Title: BT_1916 – Putative methylmalonyl-CoA decarboxylase biotin, Bacteroides thetaiotaomicron

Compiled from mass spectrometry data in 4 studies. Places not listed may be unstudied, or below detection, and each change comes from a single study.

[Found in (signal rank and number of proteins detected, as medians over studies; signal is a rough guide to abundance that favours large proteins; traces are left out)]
cultured cells (Bacteroides thetaiotaomicron with Agathobacter rectalis); no. 260 of 2000 (1 study)
cultured cells; no. 670 of 1900 (4 studies, 330 to 810)

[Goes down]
egg-white protein vs glucose as sole carbon source — Bacteroides thetaiotaomicron VPI-5482 cultures in minimal medium — 2.5-fold (n=3)
mucin vs glucose as sole carbon source — Bacteroides thetaiotaomicron VPI-5482 cultures in minimal medium — 2.1-fold (n=3)
soy protein vs glucose as sole carbon source — Bacteroides thetaiotaomicron VPI-5482 cultures in minimal medium — 2.1-fold (n=3)
yeast protein vs glucose as sole carbon source — Bacteroides thetaiotaomicron VPI-5482 cultures in minimal medium — 3.9-fold (n=3)
rokA (glucokinase) deletion vs wild type — whole cells of Bacteroides thetaiotaomicron VPI-5482 — 2.3-fold (n=5)
rokA deletion in ppGpp0 background vs ppGpp0 alone — whole cells of Bacteroides thetaiotaomicron VPI-5482 — 4.4-fold (n=6)